## Rbm15b (Putative RNA-binding protein 15B) in Mus musculus

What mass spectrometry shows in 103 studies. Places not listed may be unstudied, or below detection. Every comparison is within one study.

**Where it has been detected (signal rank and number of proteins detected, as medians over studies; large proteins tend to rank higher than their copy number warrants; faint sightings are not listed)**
  cerebral microvessels [no. 420 of 2300 (1 study)]
  muscle stem cells [no. 960 of 6900 (1 study)]
  calvaria [no. 810 of 4600 (1 study)]
  forearm bone [no. 1100 of 6400 (1 study)]
  pelvis [no. 1200 of 6100 (1 study)]
  femur [no. 1400 of 6200 (1 study)]
  pancreatic epithelial cells [no. 1400 of 5400 (1 study)]
  primary neurons [no. 2200 of 9200 (1 study)]
  Hepa 1-6 cells [no. 2200 of 7800 (1 study)]
  naive CD4+ T cells [no. 1800 of 4200 (2 studies, 1800 to 1900)]
  retina [no. 2300 of 5800 (3 studies, 2000 to 3800)]
  cortical neurons (Mus musculus with West Nile virus) [no. 2200 of 4800 (1 study)]
  neocortex [no. 2300 of 5100 (1 study)]
  NIH-3T3 cells [no. 2500 of 6200 (2 studies, 560 to 4500)]
  gastruloids [no. 2400 of 5500 (1 study)]
  somites [no. 2900 of 7500 (1 study)]
  cortical neurons [no. 2600 of 5800 (4 studies, 1800 to 3000)]
  bone marrow inflammatory monocytes [no. 2800 of 6700 (1 study)]
  anterior presomitic mesoderm [no. 3000 of 7500 (1 study)]
  glomerulus [no. 3000 of 7400 (2 studies, 2600 to 3300)]
  inhibitory forebrain neurons [no. 2100 of 3800 (1 study)]
  cerebellum [no. 3000 of 6900 (1 study)]
  posterior presomitic mesoderm [no. 3200 of 7400 (1 study)]
  cardiac outflow tract [no. 3000 of 6200 (1 study)]
  lung tumor [no. 2500 of 4400 (1 study)]
  activated CD4+ T cells [no. 2600 of 4600 (2 studies, 2300 to 2900)]
  striatum [no. 3700 of 8800 (1 study)]
  embryo head [no. 3400 of 7400 (1 study)]
  colon epithelium (Mus musculus with Citrobacter rodentium) [no. 3100 of 6300 (1 study)]
  colon epithelial cells [no. 3500 of 7700 (1 study)]
  forebrain excitatory neurons [no. 2700 of 4700 (1 study)]
  retinal progenitor cells [no. 2800 of 4700 (1 study)]
  thymus [no. 3600 of 7900 (2 studies, 3500 to 3800)]
  B16-F10 cells [no. 3600 of 7400 (1 study)]
  testis [no. 4000 of 8900 (2 studies, 3300 to 4600)]
  embryonic fibroblasts [no. 3500 of 6400 (9 studies, middle half 3300 to 5000)]
  podocytes [no. 3800 of 7400 (1 study)]
  cytotoxic T cells [no. 3600 of 6600 (1 study)]
  CGR8 cells [no. 3500 of 6000 (1 study)]
  blood myeloid cells [no. 3500 of 6000 (1 study)]
  T cells [no. 3600 of 6100 (1 study)]
  lymph node T cells [no. 4000 of 7000 (1 study)]
  B cells [no. 4000 of 7000 (2 studies, 3900 to 4200)]
  Th2 cells [no. 4100 of 7100 (1 study)]
  spinal cord stem cell cultures [no. 4300 of 7700 (1 study)]
  CD4+ T cells [no. 4200 of 7200 (4 studies, 3900 to 5100)]
  embryonic stem cells [no. 4400 of 7500 (2 studies, 3800 to 4900)]
  fibroblasts [no. 4600 of 7900 (1 study)]
  activated B cells [no. 4600 of 7800 (2 studies, 4600 to 4700)]
  spermatogonia [no. 4500 of 7300 (1 study)]
  round spermatids [no. 4500 of 7000 (1 study)]
  CD8+ T cells [no. 4400 of 6900 (7 studies, 3500 to 5200)]
  blood progenitor cells [no. 4900 of 8300 (1 study)]
  hippocampal neurons [no. 4900 of 8000 (1 study)]
  brain [no. 5100 of 8500 (4 studies, 2300 to 6000)]
  lung fibroblasts [no. 4700 of 7100 (1 study)]
  ovary [no. 4800 of 6900 (2 studies, 4100 to 5500)]
  pancreatic cancer cells [no. 4900 of 7100 (1 study)]
  pancreatic islets [no. 5400 of 8500 (2 studies, 5300 to 5500)]
  kidney glomerulus [no. 5700 of 8800 (1 study)]
  MIN6 cells [no. 5500 of 8300 (1 study)]
  glomeruli [no. 6100 of 9700 (1 study)]
  hepatoma cells [no. 5800 of 8600 (1 study)]

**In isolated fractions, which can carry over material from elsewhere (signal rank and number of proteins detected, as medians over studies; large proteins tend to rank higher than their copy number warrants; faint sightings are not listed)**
  iKras PDAC cells, RNA-bound proteins (OOPS interface) [no. 280 of 2200 (1 study)]
  forebrain excitatory neurons, nucleus [no. 500 of 2100 (1 study)]
  brain, pericentric heterochromatin [no. 670 of 2800 (1 study)]
  C2C12 cells, nucleus [no. 1400 of 5800 (1 study)]
  embryonic stem cells, chromatin [no. 1500 of 6100 (2 studies, 1200 to 1800)]

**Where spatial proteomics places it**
  nucleus, non-chromatin [E14TG2a cells]

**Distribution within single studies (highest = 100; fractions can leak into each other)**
  fractions of neural stem cells: nucleus 100, whole 24, cytosol 13

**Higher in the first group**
  CCDC134 knockout vs control sgRen, in Hoxb8-immortalized myeloid progenitors from C57BL/6 mice differentiated into macrophages in culture: 5.1x (n=4)
  zygotene vs leptotene spermatocytes, in sorted male germ cells from mouse testis: 1.8x (n=3)
  early pachytene vs zygotene spermatocytes, in sorted male germ cells from mouse testis: 1.9x (n=3)
  cholesterol-free vs normal medium, both LPS + IL-4, in splenic B cells from adult C57BL/6J mice: 2x (n=4)

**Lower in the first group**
  MYCi361 vs untreated, both activated, in primary B cells from mouse lymph nodes: 1.6x (n=3)
  anti-CD40 (40 h) vs naive, in B cells purified from lymph nodes of adult C57BL/6 mice: 1.9x (n=3)
  4 weeks vs 1 week of age, in brain of C57BL/6J mice: quantified only in 1 week (n=9)
  CD3/CD28 stimulation for 48 h vs not stimulated, Foxk1 knockout, in CD8+ T cells from wild-type mice: 1.6x (n=4)
  day 3 vs day 0 of reprogramming, wild-type, in mouse embryonic fibroblasts and early iPSC colonies during reprogramming with Yamanaka factors: 1.8x (n=3)
  day 3 vs day 0 of reprogramming, CYLD-deficient, in mouse embryonic fibroblasts and early iPSC colonies during reprogramming with Yamanaka factors: 1.7x (n=3)
  96 h vs 0 h, in mouse embryonic stem cell-derived gastruloids: 1.7x (n=3)
  ethanol vs untreated, in wild-type cells, in mouse kidney medullary (KM) cells: quantified only in WT untreated (n=3)

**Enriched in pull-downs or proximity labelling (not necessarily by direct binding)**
  UV cross-linked vs non-cross-linked, wild type, in RNA-bound peptides from brain cells of 12-week-old wild-type and R6/2 Huntington's disease model mice: 71x (n=5)
  UV cross-linked vs non-cross-linked, R6/2 model, in RNA-bound peptides from brain cells of 12-week-old wild-type and R6/2 Huntington's disease model mice: 82x (n=5)
  wild-type SFPQ pull-down vs empty vector, in co-immunoprecipitations from mouse N2A cells expressing HA-tagged human SFPQ variants or empty vector: 3.7x (n=4)
  altSFPQ pull-down vs empty vector, in co-immunoprecipitations from mouse N2A cells expressing HA-tagged human SFPQ variants or empty vector: 3.4x (n=4)
  NLS-truncated SFPQ pull-down vs empty vector, in co-immunoprecipitations from mouse N2A cells expressing HA-tagged human SFPQ variants or empty vector: 3x (n=4)

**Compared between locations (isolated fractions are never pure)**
  brain capillary fraction vs whole brain lysate, in Mus musculus: 2.1x higher (n=4)
  cTECs vs mTECs, in Mus musculus: 1.3x lower (n=3)
  nucleus vs whole cell input, in mouse neural stem cells: 4.2x higher (n=4)
  nucleus vs cytosol, in mouse neural stem cells: 7.7x higher (n=4)

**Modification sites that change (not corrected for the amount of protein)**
  S261 and/or S263 phosphorylation (Q6PHZ5): EPO vs untreated, wild-type JAK2, in mouse Ba/F3 pro-B cells expressing JAK2: 1.8x lower (n=4)
  S261 and/or S263 phosphorylation (Q6PHZ5): ruxolitinib and EPO vs EPO alone, wild-type JAK2, in mouse Ba/F3 pro-B cells expressing JAK2: 2.1x higher (n=4)
  S261 and/or S263 phosphorylation (Q6PHZ5): 32 °C vs 37 °C, both in 350 mOsm/l medium, in quiescent primary lung fibroblasts from mice, grown to confluence in culture: 1.5x higher (n=2)
  S263 phosphorylation (Q6PHZ5): 0.5 mM adenine (24 h) vs vehicle, in immortalised PER2::LUC mouse embryonic fibroblasts: 2.4x higher (n=4)
  S559 phosphorylation (Q6PHZ5): pilocarpine-induced status epilepticus vs mock treatment, both 4 h after, diazepam given to both, in hippocampus of adult male C57BL/6N mice: 1.6x higher (n=4)
  S559 phosphorylation (Q6PHZ5): pilocarpine-induced status epilepticus vs mock treatment, 4 h, both given diazepam, in hippocampus of adult male C57BL/6N mice: 2.3x higher (n=4)
  T234 phosphorylation (Q6PHZ5): pilocarpine-induced status epilepticus vs mock treatment, both 4 h after, diazepam given to both, in hippocampus of adult male C57BL/6N mice: 1.4x lower (n=4)
  T529 phosphorylation (Q6PHZ5): EPO vs untreated, wild-type JAK2, in mouse Ba/F3 pro-B cells expressing JAK2: quantified only in WT untreated (n=4)
  T529 phosphorylation (Q6PHZ5): Ybx1 shRNA knockdown vs non-targeting shRNA, in mouse Ba/F3 pro-B cells expressing JAK2 V617F: 1.9x lower (n=4)